# Vps37c VPS37C subunit of ESCRT-I in Rattus norvegicus [B5DFF4]

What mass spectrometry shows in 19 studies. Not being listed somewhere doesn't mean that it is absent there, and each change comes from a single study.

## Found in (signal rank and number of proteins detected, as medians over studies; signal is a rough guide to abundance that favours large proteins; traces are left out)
- cardiomyocytes | #1600 of 4000 (1 study)
- skeletal muscle | #1500 of 3400 (1 study)
- cerebellar white matter | #2200 of 4900 (1 study)
- submandibular gland | #2300 of 4700 (1 study)
- cerebellum molecular layer | #2600 of 5100 (1 study)
- PC12 cells | #2300 of 3900 (1 study)
- neurointermediate lobe of pituitary | #3100 of 7000 (1 study)
- trigeminal ganglion | #2600 of 4800 (1 study)
- heart left ventricle | #2300 of 3400 (1 study)
- lung | #3500 of 7600 (2 studies, 3000 to 4000)
- kidney tubules | #3200 of 5900 (1 study)
- hippocampus | #3600 of 6800 (2 studies, 2900 to 4300)
- bone marrow mesenchymal stromal cells | #4100 of 7300 (1 study)
- kidney | #4100 of 7300 (3 studies, 3500 to 5300)
- INS-1E cells | #5100 of 10000 (1 study)
- testis | #3900 of 5600 (1 study)
- heart | #4300 of 6500 (2 studies, 4200 to 4400)

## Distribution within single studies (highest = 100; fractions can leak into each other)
- skeletal muscle 100, lung 39, kidney 29, testis 27
- fractions of INS-1E cells: cytoplasm 100, whole 34, nucleus 6, membranes 6

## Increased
- 1 day of differentiation vs undifferentiated myoblasts — membrane-enriched fraction of rat L6 myoblast cell line differentiated into myotubes — 1.3x (n=3)
- 3 days of differentiation vs undifferentiated myoblasts — membrane-enriched fraction of rat L6 myoblast cell line differentiated into myotubes — 1.9x (n=3)
- 7-day myotubes vs undifferentiated myoblasts — membrane-enriched fraction of rat L6 myoblast cell line differentiated into myotubes — 2x (n=3)

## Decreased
- angiotumoroid (tumor cells plus microvascular fragments) vs microvascular fragment spheroid — angiotumoroids of primary rat breast tumor cells co-cultured with adipose-derived microvascular fragments in low-attachment culture vs spheroids of rat adipose-derived microvascular fragments grown in low-attachment culture — 1.6x (n=4)

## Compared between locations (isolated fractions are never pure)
- cytoplasm vs total lysate — Rattus norvegicus INS-1E cells — 2.3x higher (n=3)
- membrane fraction vs total lysate — Rattus norvegicus INS-1E cells — 6.5x lower (n=3)
- nucleus vs total lysate — Rattus norvegicus INS-1E cells — 5.2x lower (n=3)
- leg muscle vs kidney — Rattus norvegicus — 3.6x higher (n=4)